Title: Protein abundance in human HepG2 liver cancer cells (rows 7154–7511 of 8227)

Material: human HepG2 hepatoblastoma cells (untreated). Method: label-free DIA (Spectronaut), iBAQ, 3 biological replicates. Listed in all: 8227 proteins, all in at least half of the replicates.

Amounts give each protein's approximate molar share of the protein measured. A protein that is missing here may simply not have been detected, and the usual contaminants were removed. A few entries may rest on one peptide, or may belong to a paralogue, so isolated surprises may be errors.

gene_name	protein	amount (ppm)	detected_in
KLHL42	Kelch-like protein 42	0.66	3/3
NOTCH2	Neurogenic locus notch homolog protein 2	0.66	3/3
CEP192	Centrosomal protein of 192 kDa	0.66	3/3
ATG9B	Autophagy-related protein 9B	0.66	2/3
CROCC	Rootletin	0.66	3/3
PCMTD2	Protein-L-isoaspartate O-methyltransferase domain-containing protein 2	0.66	3/3
ALS2	Alsin	0.66	3/3
DNM3	Dynamin-3	0.66	3/3
ATG14	Beclin 1-associated autophagy-related key regulator	0.66	3/3
NBR1	Next to BRCA1 gene 1 protein	0.66	3/3
DENND5A	DENN domain-containing protein 5A	0.66	3/3
DCAF15	DDB1- and CUL4-associated factor 15	0.65	3/3
SETX	Probable helicase senataxin	0.65	3/3
E2F4	Transcription factor E2F4	0.65	3/3
NUF2	Kinetochore protein Nuf2	0.65	3/3
NEGR1	Neuronal growth regulator 1	0.65	2/3
ARFGEF3	Brefeldin A-inhibited guanine nucleotide-exchange protein 3	0.65	3/3
ZHX3	Zinc fingers and homeoboxes protein 3	0.65	3/3
RALGAPA2	Ral GTPase-activating protein subunit alpha-2	0.65	3/3
PEX1	Peroxisomal ATPase PEX1	0.65	3/3
SPRYD3	SPRY domain-containing protein 3	0.65	3/3
MUC19	Mucin-19	0.65	3/3
DMXL2	DmX-like protein 2	0.65	3/3
STARD3	StAR-related lipid transfer protein 3	0.64	3/3
MCM8	DNA helicase MCM8	0.64	3/3
ZKSCAN8	Zinc finger protein with KRAB and SCAN domains 8	0.64	3/3
NAB1	NGFI-A-binding protein 1	0.64	3/3
KANSL3	KAT8 regulatory NSL complex subunit 3	0.64	3/3
POGK	Pogo transposable element with KRAB domain	0.64	2/3
RBSN	Rabenosyn-5	0.64	3/3
MID1IP1	Mid1-interacting protein 1	0.64	3/3
ATN1	Atrophin-1	0.64	3/3
PLEKHA2	Pleckstrin homology domain-containing family A member 2	0.64	3/3
SLC49A4	Solute carrier family 49 member 4	0.64	3/3
KLHDC3	Kelch domain-containing protein 3	0.64	3/3
RASA2	Ras GTPase-activating protein 2	0.64	3/3
SNUPN	Snurportin-1	0.64	3/3
SRF	Serum response factor	0.63	3/3
SLC12A6	Solute carrier family 12 member 6	0.63	3/3
TOPBP1	DNA topoisomerase 2-binding protein 1	0.63	3/3
AXL	Tyrosine-protein kinase receptor UFO	0.63	3/3
TNS2	Tensin-2	0.63	3/3
ZNF771	Zinc finger protein 771	0.63	3/3
RARRES2	Retinoic acid receptor responder protein 2	0.63	2/3
ZCCHC13	Zinc finger CCHC domain-containing protein 13	0.63	3/3
LCK	Tyrosine-protein kinase Lck	0.63	2/3
MICALL2	MICAL-like protein 2	0.63	2/3
BRF1	Transcription factor IIIB 90 kDa subunit	0.63	3/3
GEN1	Flap endonuclease GEN homolog 1	0.63	3/3
ANTXR2	Anthrax toxin receptor 2	0.63	3/3
LATS1	Serine/threonine-protein kinase LATS1	0.63	3/3
PI4KB	Phosphatidylinositol 4-kinase beta	0.63	3/3
FEM1B	Protein fem-1 homolog B	0.62	3/3
CABIN1	Calcineurin-binding protein cabin-1	0.62	3/3
GFOD2	Glucose-fructose oxidoreductase domain-containing protein 2	0.62	3/3
WRAP73	WD repeat-containing protein WRAP73	0.62	3/3
AXIN2	Axin-2	0.62	3/3
RB1CC1	RB1-inducible coiled-coil protein 1	0.62	3/3
KIF18B	Kinesin-like protein KIF18B	0.62	3/3
NOMO1	BOS complex subunit NOMO1	0.62	3/3
NEIL3	Endonuclease 8-like 3	0.62	3/3
ITPRIP	Inositol 1,4,5-trisphosphate receptor-interacting protein	0.62	3/3
E2F3	Transcription factor E2F3	0.62	3/3
CELF2	CUGBP Elav-like family member 2	0.61	3/3
CDC25C	M-phase inducer phosphatase 3	0.61	3/3
LRRC14	Leucine-rich repeat-containing protein 14	0.61	3/3
DCAF10	DDB1- and CUL4-associated factor 10	0.61	3/3
NAA80	N-alpha-acetyltransferase 80	0.61	2/3
FCHSD1	F-BAR and double SH3 domains protein 1	0.61	3/3
LRP10	Low-density lipoprotein receptor-related protein 10	0.61	3/3
ELAC1	Zinc phosphodiesterase ELAC protein 1	0.61	3/3
EPHB1	Ephrin type-B receptor 1	0.61	3/3
VANGL1	Vang-like protein 1	0.61	3/3
SMUG1	Single-strand selective monofunctional uracil DNA glycosylase	0.61	3/3
SIKE1	Suppressor of IKBKE 1	0.61	3/3
DENND3	DENN domain-containing protein 3	0.61	3/3
ZNF292	Zinc finger protein 292	0.61	3/3
PLD2	Phospholipase D2	0.6	3/3
CDK18	Cyclin-dependent kinase 18	0.6	3/3
CENPK	Centromere protein K	0.6	3/3
LMBRD1	Lysosomal cobalamin transport escort protein LMBD1	0.6	3/3
SLC16A10	Monocarboxylate transporter 10	0.59	3/3
SNX14	Sorting nexin-14	0.59	3/3
NEBL	Nebulette	0.59	3/3
SLC1A3	Excitatory amino acid transporter 1	0.59	2/3
SKA2	Spindle and kinetochore-associated protein 2	0.59	3/3
OLFML3	Olfactomedin-like protein 3	0.59	3/3
TANC1	Protein TANC1	0.59	3/3
A8MVJ9	Putative histone PARylation factor 1-like	0.59	3/3
NABP1	SOSS complex subunit B2	0.59	2/3
SLC20A1	Sodium-dependent phosphate transporter 1	0.59	3/3
DPEP2	Dipeptidase 2	0.59	3/3
RFXANK	DNA-binding protein RFXANK	0.58	3/3
ZNF770	Zinc finger protein 770	0.58	3/3
NRDE2	Nuclear exosome regulator NRDE2	0.58	3/3
TTC39C	Tetratricopeptide repeat protein 39C	0.58	3/3
PNMA1	Paraneoplastic antigen Ma1	0.58	3/3
NEXN	Nexilin	0.58	3/3
DOLPP1	Dolichyldiphosphatase 1	0.58	3/3
NSMAF	Protein FAN	0.58	3/3
KLHL7	Kelch-like protein 7	0.58	3/3
RHBDF2	Inactive rhomboid protein 2	0.58	3/3
ADCY2	Adenylate cyclase type 2	0.58	3/3
SKA1	SKA complex subunit 1	0.58	3/3
PCDHGB4	Protocadherin gamma-B4	0.57	2/3
PEX7	Peroxisomal targeting signal 2 receptor	0.57	3/3
HDAC7	Histone deacetylase 7	0.57	3/3
KIZ	Centrosomal protein kizuna	0.57	3/3
TMEM37	Voltage-dependent calcium channel gamma-like subunit	0.57	3/3
DCUN1D4	DCN1-like protein 4	0.57	3/3
SYNM	Synemin	0.57	3/3
STK11	Serine/threonine-protein kinase STK11	0.57	3/3
ALG8	Dolichyl pyrophosphate Glc1Man9GlcNAc2 alpha-1,3-glucosyltransferase	0.57	3/3
TRAPPC9	Trafficking protein particle complex subunit 9	0.57	3/3
ADGRA3	Adhesion G protein-coupled receptor A3	0.57	3/3
ZBTB1	Zinc finger and BTB domain-containing protein 1	0.57	3/3
CDIP1	Cell death-inducing p53-target protein 1	0.57	2/3
ANGEL2	Protein angel homolog 2	0.56	3/3
MINDY2	Ubiquitin carboxyl-terminal hydrolase MINDY-2	0.56	3/3
EEF1AKMT1	EEF1A lysine methyltransferase 1	0.56	3/3
TMEM184C	Transmembrane protein 184C	0.56	2/3
JAK3	Tyrosine-protein kinase JAK3	0.56	3/3
CCDC9B	Coiled-coil domain-containing protein 9B	0.56	3/3
FKBPL	FK506-binding protein-like	0.55	3/3
SLC25A21	Mitochondrial 2-oxodicarboxylate carrier	0.55	3/3
PLXNB1	Plexin-B1	0.55	3/3
PIBF1	Progesterone-induced-blocking factor 1	0.55	3/3
ZBTB21	Zinc finger and BTB domain-containing protein 21	0.55	3/3
GPT	Alanine aminotransferase 1	0.55	3/3
METAP1D	Methionine aminopeptidase 1D, mitochondrial	0.55	3/3
ITGB4	Integrin beta-4	0.55	3/3
SULT1E1	Sulfotransferase 1E1	0.55	2/3
SYNGR1	Synaptogyrin-1	0.55	2/3
ANKRD13D	Ankyrin repeat domain-containing protein 13D	0.55	3/3
VEZF1	Vascular endothelial zinc finger 1	0.54	3/3
TRAF4	TNF receptor-associated factor 4	0.54	3/3
GPN2	GPN-loop GTPase 2	0.54	2/3
CCDC28A	Coiled-coil domain-containing protein 28A	0.54	3/3
ATP7A	Copper-transporting ATPase 1	0.54	3/3
CEP55	Centrosomal protein of 55 kDa	0.54	3/3
LRP5	Low-density lipoprotein receptor-related protein 5	0.54	3/3
CBX2	Chromobox protein homolog 2	0.54	3/3
PIK3C2B	Phosphatidylinositol 4-phosphate 3-kinase C2 domain-containing subunit beta	0.54	3/3
TUBB8	Tubulin beta-8 chain	0.54	3/3
B3GNTL1	Queuosine-tRNA galactosyltransferase	0.53	3/3
KAT6A	Histone acetyltransferase KAT6A	0.53	3/3
NFKBIL1	NF-kappa-B inhibitor-like protein 1	0.53	3/3
ASAP2	Arf-GAP with SH3 domain, ANK repeat and PH domain-containing protein 2	0.53	3/3
PXDC1	PX domain-containing protein 1	0.53	3/3
CUEDC2	CUE domain-containing protein 2	0.53	3/3
KCTD10	BTB/POZ domain-containing adapter for CUL3-mediated RhoA degradation protein 3	0.53	3/3
ARHGAP21	Rho GTPase-activating protein 21	0.53	3/3
CHSY1	Chondroitin sulfate synthase 1	0.53	3/3
KIF14	Kinesin-like protein KIF14	0.53	3/3
BRAF	Serine/threonine-protein kinase B-raf	0.52	3/3
DYM	Dymeclin	0.52	3/3
JADE1	Protein Jade-1	0.52	3/3
SLC9A8	Sodium/hydrogen exchanger 8	0.52	3/3
AMMECR1L	AMMECR1-like protein	0.52	3/3
TMEM161A	Transmembrane protein 161A	0.52	3/3
C12orf57	Protein C10	0.52	3/3
PCOLCE	Procollagen C-endopeptidase enhancer 1	0.52	3/3
CENPE	Centromere-associated protein E	0.52	3/3
AP5B1	AP-5 complex subunit beta-1	0.52	3/3
NACC2	Nucleus accumbens-associated protein 2	0.52	3/3
LCAT	Phosphatidylcholine-sterol acyltransferase	0.52	3/3
SLC25A29	Mitochondrial basic amino acids transporter	0.52	3/3
SNAPC4	snRNA-activating protein complex subunit 4	0.52	3/3
CSNK1G2	Casein kinase I isoform gamma-2	0.51	3/3
GPX6	Glutathione peroxidase 6	0.51	3/3
TCF3	Transcription factor E2-alpha	0.51	3/3
CCDC88C	Protein Daple	0.51	3/3
PCSK6	Proprotein convertase subtilisin/kexin type 6	0.51	3/3
C6orf47	Uncharacterized protein C6orf47	0.51	3/3
GARNL3	GTPase-activating Rap/Ran-GAP domain-like protein 3	0.51	2/3
ATP13A3	Polyamine-transporting ATPase 13A3	0.51	3/3
PLXNA3	Plexin-A3	0.51	3/3
GIGYF1	GRB10-interacting GYF protein 1	0.5	3/3
TRAPPC10	Trafficking protein particle complex subunit 10	0.5	3/3
UNC93B1	Protein unc-93 homolog B1	0.5	3/3
SNAPC1	snRNA-activating protein complex subunit 1	0.5	3/3
WDR47	WD repeat-containing protein 47	0.5	3/3
HMG20B	SWI/SNF-related matrix-associated actin-dependent regulator of chromatin subfamily E member 1-related	0.5	3/3
ZFPM1	Zinc finger protein ZFPM1	0.5	3/3
SIPA1L3	Signal-induced proliferation-associated 1-like protein 3	0.5	3/3
TFEB	Transcription factor EB	0.5	3/3
PCGF5	Polycomb group RING finger protein 5	0.5	3/3
PACS2	Phosphofurin acidic cluster sorting protein 2	0.5	3/3
SLC26A2	Sulfate transporter	0.5	3/3
RELB	Transcription factor RelB	0.49	3/3
LZTS2	Leucine zipper putative tumor suppressor 2	0.49	2/3
PRR3	Proline-rich protein 3	0.49	3/3
KLF13	Krueppel-like factor 13	0.49	3/3
UBE2J2	Ubiquitin-conjugating enzyme E2 J2	0.49	3/3
DYNC2LI1	Cytoplasmic dynein 2 light intermediate chain 1	0.49	2/3
NFX1	Transcriptional repressor NF-X1	0.49	3/3
SLC30A5	Proton-coupled zinc antiporter SLC30A5	0.49	3/3
NECTIN3	Nectin-3	0.49	3/3
CEP20	Centrosomal protein 20	0.49	3/3
ACBD7	Acyl-CoA-binding domain-containing protein 7	0.49	3/3
MTMR3	Phosphatidylinositol-3,5-bisphosphate 3-phosphatase MTMR3	0.49	3/3
HSPBAP1	HSPB1-associated protein 1	0.49	3/3
ZNF48	Zinc finger protein 48	0.49	3/3
TBC1D2	TBC1 domain family member 2A	0.48	3/3
CLCN6	H(+)/Cl(-) exchange transporter 6	0.48	3/3
TM7SF3	Transmembrane 7 superfamily member 3	0.48	3/3
NR2F2	COUP transcription factor 2	0.48	3/3
SLC39A9	Zinc transporter ZIP9	0.48	3/3
PLEKHF1	Pleckstrin homology domain-containing family F member 1	0.48	3/3
FGFRL1	Fibroblast growth factor receptor-like 1	0.48	3/3
SH3BP2	SH3 domain-binding protein 2	0.48	2/3
BRPF1	Peregrin	0.48	3/3
TRIM3	Tripartite motif-containing protein 3	0.47	3/3
TMEM102	Transmembrane protein 102	0.47	3/3
RBBP8	DNA endonuclease RBBP8	0.47	3/3
PPFIA3	Liprin-alpha-3	0.47	3/3
DENND6A	Protein DENND6A	0.47	3/3
NHS	Actin remodeling regulator NHS	0.47	3/3
ARID5B	AT-rich interactive domain-containing protein 5B	0.47	3/3
FBH1	F-box DNA helicase 1	0.47	3/3
TMCO3	Transmembrane and coiled-coil domain-containing protein 3	0.47	3/3
SORCS3	VPS10 domain-containing receptor SorCS3	0.47	3/3
MEX3C	RNA-binding E3 ubiquitin-protein ligase MEX3C	0.47	3/3
DIXDC1	Dixin	0.47	3/3
DTNB	Dystrobrevin beta	0.47	3/3
SNRK	SNF-related serine/threonine-protein kinase	0.47	2/3
ZNF580	Zinc finger protein 580	0.47	3/3
PKNOX1	Homeobox protein PKNOX1	0.47	3/3
TECPR1	Tectonin beta-propeller repeat-containing protein 1	0.46	3/3
WDR19	WD repeat-containing protein 19	0.46	3/3
TPPP3	Tubulin polymerization-promoting protein family member 3	0.46	3/3
RNPC3	RNA-binding region-containing protein 3	0.46	3/3
MDM2	E3 ubiquitin-protein ligase Mdm2	0.46	3/3
DPYD	Dihydropyrimidine dehydrogenase [NADP(+)]	0.46	3/3
MAN2A2	Alpha-mannosidase 2x	0.46	3/3
LAMB3	Laminin subunit beta-3	0.46	3/3
PATJ	InaD-like protein	0.46	3/3
CDK11A	Cyclin-dependent kinase 11A	0.46	3/3
SNX21	Sorting nexin-21	0.46	3/3
NRCAM	Neuronal cell adhesion molecule	0.45	3/3
PPP1R35	Protein phosphatase 1 regulatory subunit 35	0.45	3/3
PHKA1	Phosphorylase b kinase regulatory subunit alpha, skeletal muscle isoform	0.45	3/3
ENGASE	Cytosolic endo-beta-N-acetylglucosaminidase	0.45	3/3
NDFIP2	NEDD4 family-interacting protein 2	0.45	3/3
USP43	Ubiquitin carboxyl-terminal hydrolase 43	0.45	2/3
HPR	Haptoglobin-related protein	0.45	3/3
ATG4A	Cysteine protease ATG4A	0.45	3/3
CRYM	Ketimine reductase mu-crystallin	0.45	2/3
ATF7IP	Activating transcription factor 7-interacting protein 1	0.45	3/3
ADAMTSL4	ADAMTS-like protein 4	0.45	3/3
MICA	MHC class I polypeptide-related sequence A	0.45	3/3
TOPAZ1	Protein TOPAZ1	0.45	3/3
MTRES1	Mitochondrial transcription rescue factor 1	0.45	2/3
NF1	Neurofibromin	0.45	3/3
HERC2	E3 ubiquitin-protein ligase HERC2	0.45	3/3
B4GALT2	Beta-1,4-galactosyltransferase 2	0.45	2/3
ARHGAP44	Rho GTPase-activating protein 44	0.45	2/3
C1RL	Complement C1r subcomponent-like protein	0.45	3/3
KLHL36	Kelch-like protein 36	0.44	2/3
STIL	SCL-interrupting locus protein	0.44	3/3
RAD54L2	Helicase ARIP4	0.44	3/3
GRB14	Growth factor receptor-bound protein 14	0.44	3/3
DALRD3	DALR anticodon-binding domain-containing protein 3	0.44	3/3
TFDP3	Transcription factor Dp family member 3	0.44	3/3
DYNC2I2	Cytoplasmic dynein 2 intermediate chain 2	0.44	3/3
NBEAL1	Neurobeachin-like protein 1	0.44	3/3
ZNF106	Zinc finger protein 106	0.44	3/3
KDM5B	Lysine-specific demethylase 5B	0.44	3/3
PICK1	PRKCA-binding protein	0.44	3/3
PRG4	Proteoglycan 4	0.44	3/3
GLS2	Glutaminase liver isoform, mitochondrial	0.44	3/3
ADCK5	Uncharacterized aarF domain-containing protein kinase 5	0.44	3/3
MICAL2	[F-actin]-monooxygenase MICAL2	0.44	3/3
ABCC6	ATP-binding cassette sub-family C member 6	0.43	3/3
POTEKP	Putative beta-actin-like protein 3	0.43	3/3
CARD11	Caspase recruitment domain-containing protein 11	0.43	3/3
SHC2	SHC-transforming protein 2	0.43	3/3
SETDB1	Histone-lysine N-methyltransferase SETDB1	0.43	3/3
PKHD1	Fibrocystin	0.43	3/3
SENP6	Sentrin-specific protease 6	0.43	3/3
SAMD4A	Protein Smaug homolog 1	0.43	3/3
MED26	Mediator of RNA polymerase II transcription subunit 26	0.43	3/3
WDR20	WD repeat-containing protein 20	0.43	3/3
PYGM	Glycogen phosphorylase, muscle form	0.43	3/3
RFTN2	Raftlin-2	0.43	3/3
TMEM120B	Transmembrane protein 120B	0.43	3/3
MFSD9	Major facilitator superfamily domain-containing protein 9	0.43	3/3
FEZF2	Fez family zinc finger protein 2	0.42	3/3
MROH1	Maestro heat-like repeat-containing protein family member 1	0.42	3/3
SLC35C2	Solute carrier family 35 member C2	0.42	3/3
THAP4	Peroxynitrite isomerase THAP4	0.42	3/3
FRMD6	FERM domain-containing protein 6	0.42	2/3
RPS6KC1	Ribosomal protein S6 kinase delta-1	0.42	3/3
SLC19A3	Thiamine transporter 2	0.42	3/3
ARF1	ADP-ribosylation factor 1	0.42	3/3
MED7	Mediator of RNA polymerase II transcription subunit 7	0.42	3/3
CCNC	Cyclin-C	0.42	3/3
PLIN4	Perilipin-4	0.42	3/3
BARD1	BRCA1-associated RING domain protein 1	0.42	3/3
MTHFR	Methylenetetrahydrofolate reductase (NADPH)	0.42	3/3
PLEKHG3	Pleckstrin homology domain-containing family G member 3	0.41	3/3
LRRC8C	Volume-regulated anion channel subunit LRRC8C	0.41	3/3
OTUB2	Ubiquitin thioesterase OTUB2	0.41	3/3
ENC1	Ectoderm-neural cortex protein 1	0.41	3/3
ZFC3H1	Zinc finger C3H1 domain-containing protein	0.41	3/3
CIBAR1	CBY1-interacting BAR domain-containing protein 1	0.41	2/3
HERC1	Probable E3 ubiquitin-protein ligase HERC1	0.41	3/3
MAB21L4	Protein mab-21-like 4	0.41	2/3
DNAH3	Dynein axonemal heavy chain 3	0.41	3/3
MANEAL	Glycoprotein endo-alpha-1,2-mannosidase-like protein	0.41	3/3
HLF	Hepatic leukemia factor	0.41	2/3
TTC21B	Tetratricopeptide repeat protein 21B	0.41	3/3
NSUN7	Putative methyltransferase NSUN7	0.4	3/3
CD40	Tumor necrosis factor receptor superfamily member 5	0.4	3/3
APBB2	Amyloid beta precursor protein binding family B member 2	0.4	3/3
TNFRSF10A	Tumor necrosis factor receptor superfamily member 10A	0.4	3/3
RFX5	DNA-binding protein RFX5	0.4	3/3
NR6A1	Nuclear receptor subfamily 6 group A member 1	0.4	3/3
SASH1	SAM and SH3 domain-containing protein 1	0.4	3/3
SLC25A28	Mitoferrin-2	0.4	3/3
ANKRD27	Ankyrin repeat domain-containing protein 27	0.4	3/3
ULBP3	UL16-binding protein 3	0.4	3/3
MAPK7	Mitogen-activated protein kinase 7	0.39	3/3
GLCCI1	Glucocorticoid-induced transcript 1 protein	0.39	2/3
MINDY1	Ubiquitin carboxyl-terminal hydrolase MINDY-1	0.39	3/3
ELOVL7	Very long chain fatty acid elongase 7	0.39	2/3
AADAT	Kynurenine/alpha-aminoadipate aminotransferase, mitochondrial	0.39	3/3
ANKS4B	Ankyrin repeat and SAM domain-containing protein 4B	0.39	2/3
CRTC3	CREB-regulated transcription coactivator 3	0.39	3/3
ZNF639	Zinc finger protein 639	0.39	3/3
RTN2	Reticulon-2	0.39	3/3
PJA2	E3 ubiquitin-protein ligase Praja-2	0.39	3/3
STK33	Serine/threonine-protein kinase 33	0.39	3/3
ZNF564	Zinc finger protein 564	0.39	3/3
TEDC1	Tubulin epsilon and delta complex protein 1	0.39	2/3
JMJD4	2-oxoglutarate and iron-dependent oxygenase JMJD4	0.39	3/3
ASNSD1	Asparagine synthetase domain-containing protein 1	0.39	3/3
RAD54B	DNA repair and recombination protein RAD54B	0.39	3/3
BRIP1	Fanconi anemia group J protein	0.39	3/3
NEK1	Serine/threonine-protein kinase Nek1	0.39	3/3
KMT2D	Histone-lysine N-methyltransferase 2D	0.39	3/3
BCL2L12	Bcl-2-like protein 12	0.38	2/3
CRIM1	Cysteine-rich motor neuron 1 protein	0.38	3/3
AGPAT2	1-acyl-sn-glycerol-3-phosphate acyltransferase beta	0.38	2/3
SLC16A7	Monocarboxylate transporter 2	0.38	3/3
ITPR1	Inositol 1,4,5-trisphosphate-gated calcium channel ITPR1	0.38	3/3
KPTN	KICSTOR complex protein kaptin	0.38	3/3
MBTPS1	Membrane-bound transcription factor site-1 protease	0.38	3/3
LENG9	Leukocyte receptor cluster member 9	0.38	3/3
USP37	Ubiquitin carboxyl-terminal hydrolase 37	0.38	3/3
ERCC6	Chimeric ERCC6-PGBD3 protein	0.38	3/3
ITPRIPL2	Inositol 1,4,5-trisphosphate receptor-interacting protein-like 2	0.38	3/3
ABCC10	ATP-binding cassette sub-family C member 10	0.38	3/3
CCM2	Cerebral cavernous malformations 2 protein	0.38	3/3
RAB30	Ras-related protein Rab-30	0.38	3/3
TMC7	Transmembrane channel-like protein 7	0.38	3/3
PANK1	Pantothenate kinase 1	0.38	3/3
RYR3	Ryanodine receptor 3	0.38	3/3